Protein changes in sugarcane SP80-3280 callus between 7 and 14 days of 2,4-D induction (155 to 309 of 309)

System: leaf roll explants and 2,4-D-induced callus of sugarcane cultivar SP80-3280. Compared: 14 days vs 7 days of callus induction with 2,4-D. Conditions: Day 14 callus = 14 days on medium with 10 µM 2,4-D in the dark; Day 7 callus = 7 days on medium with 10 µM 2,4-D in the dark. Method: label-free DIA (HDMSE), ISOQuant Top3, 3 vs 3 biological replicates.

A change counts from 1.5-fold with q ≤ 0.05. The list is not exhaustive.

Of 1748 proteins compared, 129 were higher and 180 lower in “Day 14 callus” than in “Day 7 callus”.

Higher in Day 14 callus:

| id | protein | fold change | replicates agreeing |
| --- | --- | --- | --- |
| Sspon.03G0030530-2D | 40S ribosomal protein SA-like | 2.1× | 3/3 |
| Sspon.01G0012730-1A | probable indole-3-acetic acid-amido synthetase GH3.8 | 2.1× | 3/3 |
| Sspon.07G0013160-1A | sulfite oxidase-like | 2.1× | 3/3 |
| Sspon.05G0008810-1A | isocitrate dehydrogenase | 2.1× | 3/3 |
| Sspon.02G0013930-1A | heat shock 70 kDa protein, mitochondrial | 2.1× | 3/3 |
| Sspon.01G0017760-1A | putative serine/threonine-protein phosphatase PP2A-4 catalytic subunit | 2× | 3/3 |
| Sspon.05G0034560-1C | alcohol dehydrogenase 2 | 2× | 3/3 |
| Sspon.02G0027210-1A | 40S ribosomal protein S6 | 2× | 3/3 |
| Sspon.01G0036320-1B | allene oxide synthase 2 | 2× | 3/3 |
| Sspon.02G0023570-1A | leucine-rich repeat extensin-like protein 4 | 2× | 3/3 |
| Sspon.06G0025490-1B | thioredoxin reductase | 2× | 3/3 |
| Sspon.01G0051400-1C | guanine-nucleotide-exchange protein | 2× | 3/3 |
| Sspon.04G0008670-1P | chitinase B | 2× | 3/3 |
| Sspon.01G0026180-1A | microsomal glutathione S-transferase 3-like | 1.9× | 3/3 |
| Sspon.04G0013460-1T | cinnamoyl-CoA reductase 1 | 1.9× | 3/3 |
| Sspon.02G0025580-3C | probable aldo-keto reductase 3 | 1.9× | 3/3 |
| Sspon.08G0024680-2P | chitinase | 1.9× | 3/3 |
| Sspon.02G0012850-3C | glutathione transferase GST 23 | 1.9× | 3/3 |
| Sspon.04G0021730-2C | nicotinate N-methyltransferase 1-like | 1.9× | 3/3 |
| Sspon.01G0028230-2B | ATP-sulfurylase 3, chloroplastic | 1.9× | 3/3 |
| Sspon.07G0024870-1B | phosphoribosylformylglycinamidine cyclo-ligase, chloroplastic/mitochondrial | 1.9× | 3/3 |
| Sspon.05G0021990-1B | glutamine synthetase, chloroplastic | 1.8× | 3/3 |
| Sspon.05G0017040-1A | Chitinase 2 | 1.8× | 3/3 |
| Sspon.01G0003170-3C | phosphoserine aminotransferase 1, chloroplastic-like | 1.8× | 3/3 |
| Sspon.03G0001990-2D | stearoyl-[acyl-carrier-protein] 9-desaturase 1, chloroplastic | 1.7× | 3/3 |
| Sspon.02G0017960-1A | superoxide dismutase | 1.7× | 3/3 |
| Sspon.06G0009170-3C | 26S proteasome non-ATPase regulatory subunit 8 homolog A | 1.7× | 3/3 |
| Sspon.04G0001370-3D | pyrophosphate-energized vacuolar membrane proton pump-like | 1.7× | 3/3 |
| Sspon.05G0033160-1C | 60S acidic ribosomal protein P2A | 1.7× | 3/3 |
| Sspon.07G0016920-2C | peroxidase 4 | 1.7× | 3/3 |
| Sspon.08G0016040-1A | enolase 1 | 1.7× | 3/3 |
| Sspon.06G0016170-1A | GDP-mannose 3,5-epimerase 2 | 1.7× | 3/3 |
| Sspon.06G0016650-1T | xylanase inhibitor protein 2-like | 1.7× | 3/3 |
| Sspon.03G0009530-1P | ribokinase | 1.7× | 3/3 |
| Sspon.01G0038840-1B | Imidazole glycerol phosphate synthase hisHF | 1.7× | 3/3 |
| Sspon.07G0012320-1A | phospholipase A1-II 7-like | 1.7× | 3/3 |
| Sspon.02G0032530-1A | ATPase 11, plasma membrane-type | 1.7× | 3/3 |
| Sspon.05G0020530-1A | long chain acyl-CoA synthetase 8 | 1.7× | 3/3 |
| Sspon.07G0013140-1A | glutathione S-transferase 4 | 1.7× | 3/3 |
| Sspon.01G0046680-2D | Alba DNA/RNA-binding protein | 1.6× | 3/3 |
| Sspon.02G0011980-1A | Heat shock protein Hsp90 | 1.6× | 3/3 |
| Sspon.05G0030840-1C | peroxisomal (S)-2-hydroxy-acid oxidase GLO3 | 1.6× | 3/3 |
| Sspon.03G0015850-1A | S-adenosylmethionine synthase 3 | 1.6× | 3/3 |
| Sspon.02G0012400-2C | Heat shock protein 90-5, chloroplastic-like | 1.6× | 3/3 |
| Sspon.02G0012680-1A | peroxidase 17 | 1.6× | 3/3 |
| Sspon.04G0004650-2B | enhancer of mRNA-decapping protein 4 | 1.6× | 3/3 |
| Sspon.01G0048650-1B | Glutamate dehydrogenase | 1.6× | 3/3 |
| Sspon.04G0018470-1P | eukaryotic initiation factor 4A | 1.6× | 3/3 |
| Sspon.03G0004220-1A | cysteine proteinase inhibitor | 1.6× | 3/3 |
| Sspon.02G0013900-1A | aldehyde dehydrogenase family 7 member A1 | 1.6× | 3/3 |
| Sspon.06G0011870-1A | tryptophan synthase beta chain 1 | 1.6× | 3/3 |
| Sspon.07G0020330-1A | phosphoribosylamine--glycine ligase-like isoform X1 | 1.6× | 3/3 |
| Sspon.07G0004610-2B | sulfite reductase [ferredoxin], chloroplastic | 1.5× | 3/3 |
| Sspon.04G0003970-1A | dihydropyrimidine dehydrogenase (NADP(+)), chloroplastic | 1.5× | 3/3 |
| Sspon.03G0007740-1A | mitochondrial outer membrane protein porin 4-like | 1.5× | 3/3 |
| Sspon.07G0013160-2B | sulfite oxidase-like | 1.5× | 3/3 |
| Sspon.05G0019670-4D | pyruvate kinase 1, cytosolic | 1.5× | 3/3 |
| Sspon.06G0029010-1C | 2-hydroxyisoflavanone dehydratase | 1.5× | 3/3 |
| Sspon.05G0000480-1A | phosphomannomutase | 1.5× | 3/3 |

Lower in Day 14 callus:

| gene or accession | protein name | fold change | replicates agreeing |
| --- | --- | --- | --- |
| Sspon.07G0018170-2B | non-specific lipid-transfer protein 3-like | 2.1× | 3/3 |
| Sspon.02G0054580-1C | unnamed protein product | 2.1× | 3/3 |
| Sspon.07G0020390-3D | disease resistance protein RGA2-like isoform X1 | 2.1× | 3/3 |
| Sspon.01G0029600-2P | ferredoxin--NADP reductase, embryo isozyme, chloroplastic | 2.1× | 3/3 |
| Sspon.01G0003170-1A | phosphoserine aminotransferase 1, chloroplastic-like | 2.1× | 3/3 |
| Sspon.02G0044310-2C | purple acid phosphatase 2-like | 2.1× | 3/3 |
| Sspon.06G0001460-1A |  | 2.1× | 3/3 |
| Sspon.03G0015850-2P | S-adenosylmethionine synthase 1 | 2.1× | 3/3 |
| Sspon.01G0013800-1P | glutathione transferase14 | 2.1× | 3/3 |
| Sspon.04G0019890-4D | putative arginine/serine-rich splicing factor | 2.1× | 3/3 |
| Sspon.01G0061350-1P | Endoglucanase 10 | 2× | 3/3 |
| Sspon.02G0011030-2B | peptidyl-prolyl cis-trans isomerase FKBP15-1-like | 2× | 3/3 |
| Sspon.05G0014950-2B | Pyruvate dehydrogenase E1 component subunit alpha-3, chloroplastic | 2× | 3/3 |
| Sspon.02G0021670-3C | ricin-like | 2× | 3/3 |
| Sspon.01G0050940-1C | 40S ribosomal protein S28 | 2× | 3/3 |
| Sspon.04G0014460-2B | peroxidase P7-like | 2× | 3/3 |
| Sspon.07G0033940-1C | fasciclin-like arabinogalactan protein 6 | 2× | 2/2 |
| Sspon.05G0004990-1A | fasciclin-like arabinogalactan protein 8 | 2× | 3/3 |
| Sspon.06G0029640-1C | phosphoenolpyruvate carboxylase 2-like | 2× | 3/3 |
| Sspon.02G0031490-1A | pyruvate dehydrogenase E1 component subunit beta-3, chloroplastic | 2× | 3/3 |
| Sspon.03G0024840-3C | 40S ribosomal protein S15a-1-like | 2× | 3/3 |
| Sspon.01G0006300-2B | glucan endo-1,3-beta-glucosidase 3 | 2× | 3/3 |
| Sspon.03G0015040-1A | S-adenosylmethionine synthase 1 | 2× | 3/3 |
| Sspon.06G0009750-2B | polyphenol oxidase I, chloroplastic-like | 2× | 3/3 |
| Sspon.03G0024540-2B | reticulon-like protein B1 | 2× | 3/3 |
| Sspon.03G0029670-1B | fructose-bisphosphate aldolase, cytoplasmic isozyme | 2× | 3/3 |
| Sspon.08G0030160-1D | putative transcription factor Hap3/NF-YB family | 1.9× | 3/3 |
| Sspon.03G0010240-1A | GTP-binding nuclear protein Ran-2 | 1.9× | 3/3 |
| Sspon.06G0022950-1T | 26S proteasome non-ATPase regulatory subunit 1 homolog A | 1.9× | 3/3 |
| Sspon.01G0040790-2C | Protein SRG1 | 1.9× | 2/2 |
| Sspon.03G0024960-1A | Plasma membrane-associated cation-binding protein 1 | 1.9× | 3/3 |
| Sspon.07G0015750-2C | subtilisin-chymotrypsin inhibitor-2B | 1.9× | 3/3 |
| Sspon.05G0024110-1B | cortical cell-delineating protein precursor | 1.9× | 3/3 |
| Sspon.05G0006640-1A | salutaridine reductase-like | 1.9× | 3/3 |
| Sspon.05G0007010-1A | phenylalanine ammonia-lyase | 1.9× | 3/3 |
| Sspon.02G0022820-1A | Pathogenesis-related protein 1 | 1.9× | 3/3 |
| Sspon.08G0004370-1A | V-type proton ATPase catalytic subunit A | 1.9× | 3/3 |
| Sspon.01G0033440-1A | Outer envelope pore protein 24, chloroplastic-like | 1.9× | 3/3 |
| Sspon.06G0019170-1A | sm-like protein LSM2 | 1.9× | 3/3 |
| Sspon.06G0000530-1A | heat shock protein 90-5, chloroplastic-like | 1.8× | 3/3 |
| Sspon.01G0048880-1B | PITH domain-containing protein At3g04780 | 1.8× | 3/3 |
| Sspon.02G0040450-1B | prohibitin-2, mitochondrial-like | 1.8× | 3/3 |
| Sspon.06G0010370-1A | adenylate kinase 4 | 1.8× | 3/3 |
| Sspon.01G0001990-1A | Glutathione S-transferase F8, chloroplastic | 1.8× | 3/3 |
| Sspon.08G0000430-2B | delta(24)-sterol reductase-like | 1.8× | 3/3 |
| Sspon.01G0021730-2B | heat shock 70 kDa protein, mitochondrial-like | 1.7× | 3/3 |
| Sspon.08G0013970-1A | caffeoyl-CoA 3-O-methyltransferase 1 | 1.7× | 3/3 |
| Sspon.05G0013240-1A | 3-oxoacyl-[acyl-carrier-protein] reductase 4-like | 1.7× | 3/3 |
| Sspon.01G0052030-1P | cysteine-rich repeat secretory protein 55 | 1.7× | 3/3 |
| Sspon.03G0020430-4D | triosephosphate isomerase, cytosolic | 1.7× | 3/3 |
| Sspon.02G0032500-3C | acetyl-CoA acetyltransferase, cytosolic 1-like | 1.7× | 3/3 |
| Sspon.02G0029860-2B | serine hydroxymethyltransferase 4-like | 1.7× | 3/3 |
| Sspon.06G0014650-3D | putative alpha-mannosidase | 1.7× | 3/3 |
| Sspon.02G0018050-3D | dolichyl-diphosphooligosaccharide--protein glycosyltransferase 48 kDa subunit | 1.7× | 3/3 |
| Sspon.05G0008290-2B | malate synthase, glyoxysomal | 1.7× | 3/3 |
| Sspon.04G0004750-2B | aspartyl protease family protein At5g10770-like | 1.7× | 3/3 |
| Sspon.06G0023250-1B | polyphenol oxidase I, chloroplastic-like | 1.7× | 3/3 |
| Sspon.08G0021760-1B | pyrophosphate--fructose 6-phosphate 1-phosphotransferase subunit beta | 1.7× | 3/3 |
| Sspon.04G0008040-2P | phenylalanine ammonia-lyase | 1.7× | 3/3 |
| Sspon.08G0012040-2B | lysM domain-containing GPI-anchored protein LYP6-like | 1.6× | 3/3 |
| Sspon.06G0024720-1B | protein mago nashi | 1.6× | 3/3 |
| Sspon.01G0009220-2P | peroxidase 2 | 1.6× | 3/3 |
| Sspon.05G0006590-3C | salutaridine reductase-like | 1.6× | 3/3 |
| Sspon.06G0003910-1A | proteasome subunit alpha type-7-A | 1.6× | 3/3 |
| Sspon.06G0002600-1P | proteasome subunit beta type-1 | 1.6× | 3/3 |
| Sspon.05G0009790-1A | 14-3-3-like protein GF14-6 | 1.6× | 3/3 |
| Sspon.04G0002730-3D | ferredoxin--nitrite reductase, chloroplastic | 1.6× | 3/3 |
| Sspon.06G0001370-1A | fasciclin-like arabinogalactan protein 7 | 1.6× | 3/3 |
| Sspon.03G0011060-3C | Integrase catalytic core | 1.6× | 3/3 |
| Sspon.06G0020870-2C | superoxide dismutase | 1.6× | 2/2 |
| Sspon.07G0037910-1D | GTP-binding nuclear protein Ran-2 | 1.6× | 3/3 |
| Sspon.08G0002660-3C | peroxidase 16-like | 1.6× | 3/3 |
| Sspon.04G0011260-2B | acetyl-coenzyme A synthetase, chloroplastic/glyoxysomal-like | 1.6× | 3/3 |
| Sspon.06G0002400-3D | auxin-induced in root cultures protein 12-like | 1.6× | 3/3 |
| Sspon.08G0010980-1A | 12-oxophytodienoate reductase 7 | 1.6× | 2/2 |
| Sspon.06G0009750-3C | polyphenol oxidase I, chloroplastic-like | 1.6× | 3/3 |
| Sspon.01G0006450-1A | Small nuclear ribonucleoprotein SmD3b-like | 1.6× | 3/3 |
| Sspon.07G0032490-2D | USP family protein | 1.6× | 3/3 |
| Sspon.06G0017490-1T | Splicing factor U2af large subunit A-like | 1.6× | 3/3 |
| Sspon.02G0031860-3C | methionine synthase | 1.6× | 3/3 |
| Sspon.02G0013720-1A | phospholipid:diacylglycerol acyltransferase 1 | 1.6× | 3/3 |
| Sspon.02G0020990-1A | ras-related protein RABA2a-like | 1.6× | 3/3 |
| Sspon.06G0011710-1A | organelle RRM domain-containing protein 2, mitochondrial | 1.5× | 3/3 |
| Sspon.06G0003790-1P | RHOMBOID-like protein 2 | 1.5× | 3/3 |
| Sspon.04G0016800-1P | probable receptor-like protein kinase At1g80640 | 1.5× | 3/3 |
| Sspon.01G0020890-1A | membrane steroid-binding protein 1-like | 1.5× | 3/3 |
| Sspon.01G0002060-1A | NHP2-like protein 1 | 1.5× | 3/3 |
| Sspon.03G0031160-2C | 3-hydroxyisobutyryl-CoA hydrolase-like protein 5 | 1.5× | 3/3 |
| Sspon.07G0006510-4D | Aldo-keto reductase family 4 member C9 | 1.5× | 3/3 |
| Sspon.01G0007760-1A | glutamine synthetase root isozyme 5 | 1.5× | 3/3 |
| Sspon.01G0047570-1B | Putative IQ calmodulin-binding and BAG domain containing family protein | 1.5× | 3/3 |
| Sspon.03G0038820-1C | villin-2 | 1.5× | 3/3 |
| Sspon.02G0032530-3D |  | 1.5× | 3/3 |
| Sspon.04G0003150-1A | PLAT domain-containing protein 3-like | 1.5× | 3/3 |
| Sspon.07G0018540-3C | probable diaminopimelate decarboxylase, chloroplastic | 1.5× | 3/3 |
| Sspon.05G0001800-3D | 26S proteasome non-ATPase regulatory subunit 7 homolog A | 1.5× | 3/3 |